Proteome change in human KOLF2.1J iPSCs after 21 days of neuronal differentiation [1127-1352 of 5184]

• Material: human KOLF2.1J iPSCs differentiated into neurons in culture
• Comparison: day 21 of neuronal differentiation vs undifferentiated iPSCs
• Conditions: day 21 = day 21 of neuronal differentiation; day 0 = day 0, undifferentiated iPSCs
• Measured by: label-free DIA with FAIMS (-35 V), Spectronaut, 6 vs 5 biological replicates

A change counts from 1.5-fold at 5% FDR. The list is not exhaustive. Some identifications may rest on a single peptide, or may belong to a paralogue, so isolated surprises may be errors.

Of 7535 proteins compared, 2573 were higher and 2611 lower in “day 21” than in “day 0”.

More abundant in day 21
symbol	accession	name	fold	same direction in
PTP4A1	Q93096	Protein tyrosine phosphatase type IVA 1	10×	6/6
VAT1L	Q9HCJ6	Synaptic vesicle membrane protein VAT-1 homolog-like	10×	6/6
ALDH5A1	P51649	Succinate-semialdehyde dehydrogenase, mitochondrial	10×	6/6
PAFAH1B3	Q15102	Platelet-activating factor acetylhydrolase IB subunit alpha1	10×	6/6
CRACD	Q6ZU35	Capping protein-inhibiting regulator of actin dynamics	10×	6/6
MAP1LC3B2/MAP1LC3B	A6NCE7	Microtubule-associated protein 1 light chain 3 beta 2	10×	6/6
SEC11C	Q9BY50	Signal peptidase complex catalytic subunit SEC11C	10×	6/6
LETMD1	Q6P1Q0	LETM1 domain-containing protein 1	10×	6/6
FN3K	Q9H479	Fructosamine-3-kinase	10×	6/6
SEMA6D	Q8NFY4	Semaphorin-6D	10×	6/6
SERINC1	Q9NRX5	Serine incorporator 1	10×	6/6
PRKAR2B	P31323	cAMP-dependent protein kinase type II-beta regulatory subunit	10×	6/6
RADIL	Q96JH8	Ras-associating and dilute domain-containing protein	10×	6/6
SORBS2	O94875	Sorbin and SH3 domain-containing protein 2	10×	6/6
AGAP1	Q9UPQ3	Arf-GAP with GTPase, ANK repeat and PH domain-containing protein 1	9.9×	6/6
BMPR2	Q13873	Bone morphogenetic protein receptor type-2	9.9×	6/6
SETD1B	Q9UPS6	Histone-lysine N-methyltransferase SETD1B	9.8×	6/6
TRIM36	Q9NQ86	E3 ubiquitin-protein ligase TRIM36	9.8×	6/6
KALRN	O60229	Kalirin	9.8×	6/6
ATP1B1	P05026	Sodium/potassium-transporting ATPase subunit beta-1	9.8×	6/6
ATP2B1	P20020	Plasma membrane calcium-transporting ATPase 1	9.7×	6/6
NUDT14	O95848	Uridine diphosphate glucose pyrophosphatase NUDT14	9.7×	6/6
INHBE	P58166	Inhibin beta E chain	9.7×	6/6
SYT13	Q7L8C5	Synaptotagmin-13	9.7×	6/6
TRIO	O75962	Triple functional domain protein	9.7×	6/6
COG7	P83436	Conserved oligomeric Golgi complex subunit 7	9.7×	6/6
GDAP1	Q8TB36	Ganglioside-induced differentiation-associated protein 1	9.7×	6/6
SRGAP1	Q7Z6B7	SLIT-ROBO Rho GTPase-activating protein 1	9.6×	6/6
BTBD17	A6NE02	BTB/POZ domain-containing protein 17	9.6×	6/6
SEMA4G	Q9NTN9	Semaphorin-4G	9.6×	6/6
HAGH	Q16775	Hydroxyacylglutathione hydrolase, mitochondrial	9.6×	6/6
USP31	Q70CQ4	Ubiquitin carboxyl-terminal hydrolase 31	9.5×	6/6
NDRG1	Q92597	Protein NDRG1	9.5×	6/6
GEM/RRAD/REM2	P55040	GTP-binding protein GEM	9.5×	6/6
CCDC167	Q9P0B6	Coiled-coil domain-containing protein 167	9.5×	6/6
NDST2	P52849	Bifunctional heparan sulfate N-deacetylase/N-sulfotransferase 2	9.5×	6/6
TPPP3	Q9BW30	Tubulin polymerization-promoting protein family member 3	9.4×	6/6
NKIRAS1	Q9NYS0	NF-kappa-B inhibitor-interacting Ras-like protein 1	9.4×	6/6
RAB2B	Q8WUD1	Ras-related protein Rab-2B	9.4×	6/6
ASAP1	Q9ULH1	Arf-GAP with SH3 domain, ANK repeat and PH domain-containing protein 1	9.4×	6/6
RAB9B	Q9NP90	Ras-related protein Rab-9B	9.4×	6/6
KIAA1549	Q9HCM3	UPF0606 protein KIAA1549	9.3×	6/6
CKB	P12277	Creatine kinase B-type	9.3×	6/6
ABAT	P80404	4-aminobutyrate aminotransferase, mitochondrial	9.3×	6/6
FAM171A2	A8MVW0	Protein FAM171A2	9.3×	6/6
AIF1L	Q9BQI0	Allograft inflammatory factor 1-like	9.3×	6/6
ARHGEF17	Q96PE2	Rho guanine nucleotide exchange factor 17	9.2×	6/6
ATP1B2	P14415	Sodium/potassium-transporting ATPase subunit beta-2	9.2×	6/6
ABHD11	Q8NFV4	sn-1-specific diacylglycerol lipase ABHD11	9.2×	6/6
GNB5	O14775	Guanine nucleotide-binding protein subunit beta-5	9.2×	6/6
PPP1R9B	Q96SB3	Neurabin-2	9.1×	6/6
SH3PXD2A	Q5TCZ1	SH3 and PX domain-containing protein 2A	9.1×	6/6
NAXD	Q8IW45	ATP-dependent (S)-NAD(P)H-hydrate dehydratase	9.1×	6/6
ARL8A	Q96BM9	ADP-ribosylation factor-like protein 8A	9.1×	6/6
NUDT3	O95989	Diphosphoinositol polyphosphate phosphohydrolase 1	9.1×	6/6
CYB5R1	Q9UHQ9	NADH-cytochrome b5 reductase 1	9.1×	6/6
ATCAY	Q86WG3	Caytaxin	9×	6/6
PTGR3	Q8N4Q0	Prostaglandin reductase 3	8.9×	6/6
CYFIP2	Q96F07	Cytoplasmic FMR1-interacting protein 2	8.9×	6/6
CTSB	P07858	Cathepsin B	8.9×	6/6
MAPRE2	K7ERD8	Microtubule associated protein RP/EB family member 2	8.9×	6/6
MPP2	Q14168	MAGUK p55 subfamily member 2	8.9×	6/6
SDK2	Q58EX2	Protein sidekick-2	8.8×	6/6
PCDHA4	Q9UN74	Protocadherin alpha-4	8.8×	6/6
UBASH3B	Q8TF42	Ubiquitin-associated and SH3 domain-containing protein B	8.8×	6/6
ZKSCAN1	P17029	Zinc finger protein with KRAB and SCAN domains 1	8.8×	6/6
AK1	P00568	Adenylate kinase isoenzyme 1	8.8×	6/6
PGM2L1	Q6PCE3	Glucose 1,6-bisphosphate synthase	8.8×	6/6
TTYH2	Q9BSA4	Protein tweety homolog 2	8.8×	6/6
IAH1	Q2TAA2	Isoamyl acetate-hydrolyzing esterase 1 homolog	8.7×	6/6
NECAP1	Q8NC96	Adaptin ear-binding coat-associated protein 1	8.7×	6/6
MBLAC2	Q68D91	Acyl-coenzyme A thioesterase MBLAC2	8.7×	6/6
NSG1	P42857	Neuronal vesicle trafficking-associated protein 1	8.7×	6/6
PLCB1	Q9NQ66	1-phosphatidylinositol 4,5-bisphosphate phosphodiesterase beta-1	8.7×	6/6
RBMS3	Q6XE24	RNA-binding motif, single-stranded-interacting protein 3	8.7×	6/6
MT-ATP8	P03928	ATP synthase F(0) complex subunit 8	8.7×	6/6
ADCY9	O60503	Adenylate cyclase type 9	8.6×	6/6
SYN2	Q92777	Synapsin-2	8.6×	6/6
EVI5L	Q96CN4	EVI5-like protein	8.6×	6/6
SNCA	P37840	Alpha-synuclein	8.6×	6/6
TUBB1	Q9H4B7	Tubulin beta-1 chain	8.6×	6/6
LNPK	Q9C0E8	Endoplasmic reticulum junction formation protein lunapark	8.6×	6/6
BPGM	P07738	Bisphosphoglycerate mutase	8.5×	6/6
SANBR	Q6NSI8	SANT and BTB domain regulator of class switch recombination	8.5×	6/6
PACS2	Q86VP3	Phosphofurin acidic cluster sorting protein 2	8.5×	6/6
NPR2	P20594	Atrial natriuretic peptide receptor 2	8.4×	6/6
TMX4	Q9H1E5	Thioredoxin-related transmembrane protein 4	8.4×	6/6
SHANK1	H9KV90	SH3 and multiple ankyrin repeat domains protein 1	8.4×	6/6
ISCA2	Q86U28	Iron-sulfur cluster assembly 2 homolog, mitochondrial	8.4×	2/2
MAPK8IP2	Q13387	C-Jun-amino-terminal kinase-interacting protein 2	8.4×	6/6
ABCC11	Q96J66	ATP-binding cassette sub-family C member 11	8.4×	6/6
ASTN1	O14525	Astrotactin-1	8.4×	6/6
TMEM63B	Q5T3F8	Mechanosensitive cation channel TMEM63B	8.3×	6/6
SLC44A3	Q8N4M1	Choline transporter-like protein 3	8.3×	6/6
OBSL1	O75147	Obscurin-like protein 1	8.3×	6/6
RTN4RL2	Q86UN3	Reticulon-4 receptor-like 2	8.3×	6/6
MADD	Q8WXG6	MAP kinase-activating death domain protein	8.2×	6/6
STXBP5	Q5T5C0	Syntaxin-binding protein 5	8.2×	6/6
PAM16	A0A0A6YYL4	Coronin	8.2×	6/6
RTN3	O95197	Reticulon-3	8.1×	6/6
KIF5C	O60282	Kinesin heavy chain isoform 5C	8.1×	6/6
PREX2	Q70Z35	Phosphatidylinositol 3,4,5-trisphosphate-dependent Rac exchanger 2 protein	8×	6/6
F2R	P25116	Proteinase-activated receptor 1	8×	6/6
MARK1	Q9P0L2	Serine/threonine-protein kinase MARK1	8×	6/6
NEO1	Q92859	Neogenin	8×	6/6
RAB22A	Q9UL26	Ras-related protein Rab-22A	8×	6/6
DDHD2	O94830	Triacylglycerol hydrolase DDHD2	8×	6/6
TUBB6	Q9BUF5	Tubulin beta-6 chain	7.9×	6/6
SEPTIN6	Q14141	Septin-6	7.9×	6/6
MAPK12	P53778	Mitogen-activated protein kinase 12	7.9×	6/6
FUCA1	P04066	Tissue alpha-L-fucosidase	7.9×	6/6
TMEM132A	Q24JP5	Transmembrane protein 132A	7.9×	6/6
ABHD6	Q9BV23	Monoacylglycerol lipase ABHD6	7.9×	6/6

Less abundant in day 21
gene	accession	protein name	fold	same direction in
SLC12A4	Q9UP95	Solute carrier family 12 member 4	5.6×	5/5
PHF3	Q92576	PHD finger protein 3	5.6×	6/6
PALS2	Q9NZW5	Protein PALS2	5.6×	6/6
PROM1	O43490	Prominin-1	5.6×	5/5
YTHDC2	Q9H6S0	3'-5' RNA helicase YTHDC2	5.6×	6/6
NOA1	Q8NC60	Nitric oxide-associated protein 1	5.6×	6/6
CD2AP	Q9Y5K6	CD2-associated protein	5.6×	6/6
RNASEH2A	O75792	Ribonuclease H2 subunit A	5.6×	6/6
LLPH	Q9BRT6	Protein LLP homolog	5.6×	6/6
FLT1	P17948	Vascular endothelial growth factor receptor 1	5.6×	6/6
DNAAF5	Q86Y56	Dynein axonemal assembly factor 5	5.6×	6/6
RNASEH2C	Q8TDP1	Ribonuclease H2 subunit C	5.5×	2/2
DDX47	Q9H0S4	Probable ATP-dependent RNA helicase DDX47	5.5×	6/6
NGDN	Q8NEJ9	Neuroguidin	5.5×	6/6
RBM34	P42696	RNA-binding protein 34	5.5×	6/6
UBXN8	O00124	UBX domain-containing protein 8	5.5×	2/2
C11orf98	E9PRG8	Uncharacterized protein C11orf98	5.5×	6/6
PCM1	A0A5H1ZRS1	Pericentriolar material 1	5.5×	6/6
CDK7	P50613	Cyclin-dependent kinase 7	5.5×	6/6
MYBBP1A	Q9BQG0	Myb-binding protein 1A	5.5×	6/6
NOB1	Q9ULX3	RNA-binding protein NOB1	5.5×	6/6
ZIC2	O95409	Zinc finger protein ZIC 2	5.5×	2/2
LTV1	Q96GA3	Protein LTV1 homolog	5.5×	2/2
SMC4	Q9NTJ3	Structural maintenance of chromosomes protein 4	5.5×	6/6
BYSL	Q13895	Bystin	5.5×	6/6
STAT3	P40763	Signal transducer and activator of transcription 3	5.5×	6/6
PAICS	P22234	Bifunctional phosphoribosylaminoimidazole carboxylase/phosphoribosylaminoimidazole succinocarboxamide synthetase	5.5×	6/6
SPINDOC	Q9BUA3	Spindlin interactor and repressor of chromatin-binding protein	5.5×	6/6
EMG1	Q92979	Ribosomal RNA small subunit methyltransferase NEP1	5.4×	6/6
CWC27	Q6UX04	Spliceosome-associated protein CWC27 homolog	5.4×	6/6
GTF2E1	P29083	General transcription factor IIE subunit 1	5.4×	6/6
UBAP2	Q5T6F2	Ubiquitin-associated protein 2	5.4×	6/6
UACA	Q9BZF9	Uveal autoantigen with coiled-coil domains and ankyrin repeats	5.4×	2/2
MORF4L2	Q15014	Mortality factor 4-like protein 2	5.4×	2/2
SOX3	P41225	Transcription factor SOX-3	5.4×	5/5
PRPS2	P11908	Ribose-phosphate pyrophosphokinase 2	5.4×	5/6
PBX2	P40425	Pre-B-cell leukemia transcription factor 2	5.4×	3/3
NFATC2IP	Q8NCF5	NFATC2-interacting protein	5.4×	6/6
NOP2	P46087	28S rRNA (cytosine(4447)-C(5))-methyltransferase	5.4×	6/6
RPUSD2	Q8IZ73	Pseudouridylate synthase RPUSD2	5.4×	3/3
POLD2	P49005	DNA polymerase delta subunit 2	5.4×	5/5
IWS1	Q96ST2	Protein IWS1 homolog	5.4×	6/6
CENPU	Q71F23	Centromere protein U	5.4×	6/6
PAXIP1	Q6ZW49	PAX-interacting protein 1	5.4×	6/6
ILRUN	Q9H6K1	Protein ILRUN	5.3×	2/2
RPLP1	P05386	Large ribosomal subunit protein P1	5.3×	6/6
PPAN	Q9NQ55	Suppressor of SWI4 1 homolog	5.3×	5/5
CXorf38	Q8TB03	Uncharacterized protein CXorf38	5.3×	2/2
FAM111B	Q6SJ93	Serine protease FAM111B	5.3×	3/3
MGST1	P10620	Microsomal glutathione S-transferase 1	5.3×	6/6
TFB2M	Q9H5Q4	Dimethyladenosine transferase 2, mitochondrial	5.3×	4/4
KIF4A	O95239	Chromosome-associated kinesin KIF4A	5.3×	6/6
NVL	O15381	Nuclear valosin-containing protein-like	5.3×	6/6
WDR3	Q9UNX4	WD repeat-containing protein 3	5.3×	6/6
MORF4L1	Q9UBU8	Mortality factor 4-like protein 1	5.3×	6/6
DCUN1D5	Q9BTE7	DCN1-like protein 5	5.3×	4/4
CPT1A	P50416	Carnitine O-palmitoyltransferase 1, liver isoform	5.3×	3/3
LMNA	P02545	Prelamin-A/C	5.3×	6/6
DCAF13	Q9NV06	DDB1- and CUL4-associated factor 13	5.2×	6/6
DDX10	Q13206	Probable ATP-dependent RNA helicase DDX10	5.2×	6/6
GTF2E2	P29084	Transcription initiation factor IIE subunit beta	5.2×	6/6
ANKHD1-EIF4EBP3	H7C0V5	ANKHD1-EIF4EBP3 readthrough	5.2×	3/3
KCT2	Q8NC54	Keratinocyte-associated transmembrane protein 2	5.2×	5/5
POLR1G	O15446	DNA-directed RNA polymerase I subunit RPA34	5.2×	6/6
NIFK	Q9BYG3	MKI67 FHA domain-interacting nucleolar phosphoprotein	5.2×	6/6
DDX50	Q9BQ39	ATP-dependent RNA helicase DDX50	5.2×	6/6
POLR3D	P05423	DNA-directed RNA polymerase III subunit RPC4	5.2×	6/6
TYMS	P04818	Thymidylate synthase	5.2×	6/6
IPO8	O15397	Importin-8	5.2×	6/6
TAF6	P49848	Transcription initiation factor TFIID subunit 6	5.2×	6/6
RRM2B	Q7LG56	Ribonucleoside-diphosphate reductase subunit M2 B	5.2×	6/6
IDS	P22304	Iduronate 2-sulfatase	5.2×	6/6
DDX27	Q96GQ7	Probable ATP-dependent RNA helicase DDX27	5.2×	6/6
ZFAND5	O76080	AN1-type zinc finger protein 5	5.2×	6/6
RPL17	P18621	Large ribosomal subunit protein uL22	5.1×	6/6
DHX34	Q14147	Probable ATP-dependent RNA helicase DHX34	5.1×	6/6
PLD2	O14939	Phospholipase D2	5.1×	6/6
CECR2	Q9BXF3	Chromatin remodeling regulator CECR2	5.1×	5/5
TGS1	Q96RS0	Trimethylguanosine synthase	5.1×	5/5
CPSF3	Q9UKF6	Cleavage and polyadenylation specificity factor subunit 3	5.1×	6/6
SINHCAF	Q9NP50	SIN3-HDAC complex-associated factor	5.1×	4/4
SLX9	Q9NSI2	Ribosome biogenesis protein SLX9 homolog	5.1×	6/6
GNL2	Q13823	Nucleolar GTP-binding protein 2	5.1×	6/6
TOPBP1	Q92547	DNA topoisomerase 2-binding protein 1	5.1×	6/6
NSMCE3	Q96MG7	Non-structural maintenance of chromosomes element 3 homolog	5×	2/2
RIOK2	Q9BVS4	Serine/threonine-protein kinase RIO2	5×	5/5
ORC2	Q13416	Origin recognition complex subunit 2	5×	6/6
DCAF15	Q66K64	DDB1- and CUL4-associated factor 15	5×	2/2
ANXA4	P09525	Annexin A4	5×	5/5
SMARCD2	Q92925	SWI/SNF-related matrix-associated actin-dependent regulator of chromatin subfamily D member 2	5×	6/6
GSE1	Q14687	Genetic suppressor element 1	5×	6/6
WDR76	Q9H967	WD repeat-containing protein 76	5×	2/2
ZNF649	Q9BS31	Zinc finger protein 649	5×	5/5
PPP2R1B	P30154	Serine/threonine-protein phosphatase 2A 65 kDa regulatory subunit A beta isoform	5×	6/6
IRF3	Q14653	Interferon regulatory factor 3	5×	6/6
FBLIM1	Q8WUP2	Filamin-binding LIM protein 1	5×	6/6
CCDC12	Q8WUD4	Coiled-coil domain-containing protein 12	5×	6/6
FBXO33	Q7Z6M2	F-box only protein 33	5×	2/2
RFC4	P35249	Replication factor C subunit 4	4.9×	6/6
ANKZF1	Q9H8Y5	tRNA endonuclease ANKZF1	4.9×	6/6
BRMS1	Q9HCU9	Breast cancer metastasis-suppressor 1	4.9×	4/5
FAR1	Q8WVX9	Fatty acyl-CoA reductase 1	4.9×	6/6
ZNF195	O14628	Zinc finger protein 195	4.9×	6/6
TCEAL4	Q96EI5	Transcription elongation factor A protein-like 4	4.9×	4/4
HNRNPF	P52597	Heterogeneous nuclear ribonucleoprotein F	4.9×	6/6
PHF23	Q9BUL5	PHD finger protein 23	4.9×	6/6
IPO11	Q9UI26	Importin-11	4.9×	6/6
GPC4	O75487	Glypican-4	4.9×	6/6
NCL	P19338	Nucleolin	4.9×	6/6
AASS	Q9UDR5	Alpha-aminoadipic semialdehyde synthase, mitochondrial	4.9×	6/6
FUBP3	Q96I24	Far upstream element-binding protein 3	4.9×	6/6
NMRAL1	Q9HBL8	NmrA-like family domain-containing protein 1	4.9×	4/4
CAD	P27708	Multifunctional protein CAD	4.9×	6/6